# Phosphorylation after 10 min of N4 peptide-MHC tetramer stimulation versus unstimulated mouse OT-I CD8+ T cells

CD8+ T cells from OT-I mice carry a TCR specific for the ovalbumin peptide SIINFEKL (N4) on MHC class I. After short expansion with anti-CD3/anti-CD28 and IL-2, the cells were stimulated for 10 minutes with N4-loaded MHC-I tetramers or left unstimulated. Phosphopeptides were isolated by TiO2 enrichment, with part further enriched by anti-phosphotyrosine immunoprecipitation, and quantified label-free.

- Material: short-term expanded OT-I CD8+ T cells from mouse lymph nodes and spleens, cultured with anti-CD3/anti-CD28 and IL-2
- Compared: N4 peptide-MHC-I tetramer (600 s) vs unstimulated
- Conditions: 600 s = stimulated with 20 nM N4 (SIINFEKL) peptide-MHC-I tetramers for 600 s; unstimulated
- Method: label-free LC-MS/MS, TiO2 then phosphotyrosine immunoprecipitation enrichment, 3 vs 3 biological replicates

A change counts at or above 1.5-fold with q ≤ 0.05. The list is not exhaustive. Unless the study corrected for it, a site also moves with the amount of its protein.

Of 108 phosphorylation sites tested, 9 were higher and 2 lower in “600 s” than in “unstimulated”.

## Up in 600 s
Symbol	Site	Accession	Name	Fold	Replicates agreeing
Mapk1	Y185	P63085	Mitogen-activated protein kinase 1	25-fold	3/3
Rasgrp2	S575	Q9QUG9	RAS guanyl-releasing protein 2	12-fold	2/2
Cd3d	Y149	P04235	T-cell surface glycoprotein CD3 delta chain	8-fold	3/3
Cblb	Y889	Q3TTA7	E3 ubiquitin-protein ligase CBL-B	6.8-fold	2/2
Cd3e	Y170	P22646	T-cell surface glycoprotein CD3 epsilon chain	6.3-fold	2/2
Cd3e	Y181	P22646	T-cell surface glycoprotein CD3 epsilon chain	5.4-fold	3/3
Cbl	Y672	P22682	E3 ubiquitin-protein ligase CBL	2.8-fold	3/3
Mapk14	Y182	P47811	Mitogen-activated protein kinase 14	2.8-fold	3/3
Itsn2	Y554	Q9Z0R6	Intersectin-2	2.4-fold	3/3

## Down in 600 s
Gene	Residue	Accession	Name	Fold	Replicates agreeing
Nucks1	S181	Q80XU3	Nuclear ubiquitous casein and cyclin-dependent kinase substrate 1	7.6-fold	2/2
Cfl1	Y140	P18760	Cofilin-1	2.1-fold	3/3

CD3δ and CD3ε ITAM tyrosines, CBL and CBL-B, and the activating tyrosines of ERK2 and p38α remain up at 10 minutes. Intersectin-2 Y554, an adaptor site that rises late in stimulation, is also up. The decreases include Nucks1 S181 and cofilin-1 Y140.